## I79_013464, 182 kDa tankyrase-1-binding protein in Cricetulus griseus

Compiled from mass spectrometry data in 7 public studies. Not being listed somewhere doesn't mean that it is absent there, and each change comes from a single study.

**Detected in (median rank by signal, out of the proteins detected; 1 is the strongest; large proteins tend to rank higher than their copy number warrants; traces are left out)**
• CHO cells: #220 of 1100 (1 study)
• CHO-K1GS cells: #550 of 4700 (1 study)
• CHO-K1 cells: #480 of 3000 (5 studies, 220 to 990)

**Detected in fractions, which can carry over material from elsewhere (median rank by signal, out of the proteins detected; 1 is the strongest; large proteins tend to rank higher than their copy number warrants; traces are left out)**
• CHO cells, subcellular fractions pooled: #750 of 4600 (1 study)